== Pseudomonas putida trpC (Indole-3-glycerol phosphate synthase) ==

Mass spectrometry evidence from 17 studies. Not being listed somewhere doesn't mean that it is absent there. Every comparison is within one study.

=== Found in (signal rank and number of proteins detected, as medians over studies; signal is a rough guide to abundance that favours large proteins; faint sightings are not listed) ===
* cultured cells; #470 of 2000 (16 studies, middle half 400 to 570)

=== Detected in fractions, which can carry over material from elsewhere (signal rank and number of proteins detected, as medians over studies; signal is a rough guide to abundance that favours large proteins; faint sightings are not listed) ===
* cultured cells, membranes; #500 of 2400 (1 study)

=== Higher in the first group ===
* Pseudomonas putida KT2440 isoprenol-producing CRISPRi strains | CRISPRi of PP_0812, PP_0815 vs control strain | 1.6x (n=3)
* Pseudomonas putida KT2440 isoprenol-producing CRISPRi strains | CRISPRi of PP_0813, PP_0814, PP_1769 vs control strain | 1.6x (n=3)

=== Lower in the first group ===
* Pseudomonas putida KT2440 wild-type strain cultures | acetate vs glucose as carbon source | 2.3x (n=3)
* Pseudomonas putida KT2440 wild-type strain cultures | glucose with acetate vs glucose alone | 1.6x (n=3)
* Pseudomonas putida KT2440 engineered strain 2595 | 48 h vs 8 h in deepwell plates | 1.8x (n=3)
* Pseudomonas putida KT2440 CRISPRi strains engineered for isoprenol production | CRISPRi PP_0813+PP_0814+PP_0815 vs control strain | 1.7x (n=3)
* Pseudomonas putida KT2440 CRISPRi strains engineered for isoprenol production | CRISPRi PP_0814+PP_0815+PP_1506 vs control strain | 1.5x (n=3)
* genome-reduced Pseudomonas putida KT2440 SEM1.4 cells grown on acetate minimal medium | acetate-evolved clone vs parental strain, both grown in 100 mM acetate | 5.6x (n=4)
* genome-reduced Pseudomonas putida KT2440 SEM1.4 cells grown on acetate minimal medium | gacA E197K and fabB L77P double mutant vs parental strain, both grown in 100 mM acetate | 9.4x (n=4)